## MTR3 (Exosome complex component MTR3) in Saccharomyces cerevisiae

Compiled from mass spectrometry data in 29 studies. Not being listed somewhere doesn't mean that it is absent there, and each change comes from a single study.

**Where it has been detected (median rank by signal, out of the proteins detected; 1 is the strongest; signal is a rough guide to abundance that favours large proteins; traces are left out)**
cultured cells: no. 2000 of 3900 (28 studies, middle half 1800 to 2300)

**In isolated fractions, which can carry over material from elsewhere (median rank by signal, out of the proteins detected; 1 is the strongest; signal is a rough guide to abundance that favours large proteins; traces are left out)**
cultured cells, 78,000 g pellet: no. 800 of 2800 (1 study)

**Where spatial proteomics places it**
nucleus: yeast cells

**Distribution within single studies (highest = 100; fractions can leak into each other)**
fractions of cultured cells: 78,000 g pellet 100, cytosol 45, 24,000 g pellet 39, 1,000 g pellet 25, down to 3,000 g pellet 14

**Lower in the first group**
tunicamycin (4 h) vs untreated [wild-type Saccharomyces cerevisiae cells grown in SCD medium]: 1.6-fold (n=4)
Zeocin vs untreated, in wild-type cells [chromatin fraction of alpha-factor G1-arrested Saccharomyces cerevisiae cells]: 1.4-fold (n=3)